CFL1 (Cofilin-1), Bos taurus

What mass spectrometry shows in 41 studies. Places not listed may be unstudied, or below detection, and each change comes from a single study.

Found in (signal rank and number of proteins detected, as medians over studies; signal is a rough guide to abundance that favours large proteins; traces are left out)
- myoblasts [#37 of 4800 (1 study)]
- corpus luteum [#34 of 1700 (1 study)]
- milk somatic cells [#32 of 1500 (1 study)]
- soft palate epithelial cells (Bos taurus with Foot-and-mouth disease virus) [#43 of 2400 (1 study)]
- endometrial epithelial cells [#50 of 1700 (1 study)]
- testis [#82 of 4400 (1 study)]
- arcuate nucleus [#85 of 4300 (1 study)]
- submandibular gland [#73 of 3100 (1 study)]
- cumulus cells [#85 of 2100 (1 study)]
- cerebral cortex [#81 of 1200 (1 study)]
- vitreous humor [#80 of 1200 (1 study)]
- anterior pituitary [#160 of 3800 (1 study)]
- granulosa cells [#190 of 4100 (1 study)]
- rumen epithelium [#180 of 3000 (1 study)]
- oocytes [#90 of 700 (2 studies, 35 to 140)]
- kidney [#270 of 5200 (1 study)]
- skeletal muscle [#140 of 940 (1 study)]
- rumen wall [#110 of 560 (1 study)]
- milk (Bos mutus with Bos taurus) [#100 of 410 (1 study)]
- long bone [#50 of 90 (1 study)]
- blastocyst [#250 of 2200 (2 studies, 130 to 370)]
- blood serum [#130 of 400 (1 study)]
- milk [#160 of 410 (2 studies, 76 to 240)]
- embryo [#350 of 1700 (1 study)]
- 8-12 cell embryo [#340 of 1600 (1 study)]
- MDBK cells [#600 of 3100 (1 study)]
- MDBK cells (Bos taurus with Caprine alphaherpesvirus 1) [#640 of 3100 (1 study)]
- 4-6 cell embryo [#500 of 1600 (1 study)]
- sour cream (microbial community with Bos taurus) [#260 of 400 (1 study)]
- liver [#390 of 720 (1 study)]
- cottage cheese (microbial community with Bos taurus) [#480 of 700 (1 study)]
- sperm [#870 of 2100 (2 studies, 760 to 970)]

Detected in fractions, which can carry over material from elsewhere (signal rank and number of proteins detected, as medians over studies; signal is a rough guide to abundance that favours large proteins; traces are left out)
- uterine fluid, extracellular vesicles [#72 of 2100 (1 study)]
- BL20 cells, extracellular vesicles (Bos taurus with Theileria annulata) [#57 of 810 (1 study)]
- vitreous humor, extracellular vesicles [#74 of 970 (1 study)]
- lens cortex, soluble fraction [#75 of 710 (1 study)]
- seminal plasma, extracellular vesicles [#170 of 1800 (1 study)]
- milk, extracellular vesicles [#92 of 500 (1 study)]
- rod outer segments, membranes [#230 of 2900 (1 study)]
- bone, guanidine HCl extract [#120 of 620 (1 study)]
- ovarian medulla, decellularized extracellular matrix [#230 of 2200 (1 study)]
- oviduct, decellularized extracellular matrix [#280 of 2500 (1 study)]
- lens cortex, insoluble fraction [#200 of 1200 (1 study)]
- ovarian cortex, decellularized extracellular matrix [#280 of 1900 (1 study)]
- heart, mitochondria [#420 of 3500 (1 study)]
- endometrium, decellularized extracellular matrix [#330 of 1900 (1 study)]
- blood serum, filter-retained particles [#270 of 1100 (1 study)]
- liver, membranes [#300 of 1000 (1 study)]

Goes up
- dexamethasone vs untreated — culture medium of knee articular cartilage explants from 1-2-week-old calves — 1.6× (n=3)
- blastocyst vs 8-12 cell stage — pools of 4 in vivo-developed embryos from Holstein donor cows — 2.5× (n=4)
- 5 days of high-intensity feed restriction vs before restriction — skimmed milk of mid-lactation Holstein cows — 2.2× (n=8)

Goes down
- pregnancy month >7 vs month 1-2 — corpus luteum of German Fleckvieh dairy cows — 1.9× (n=8)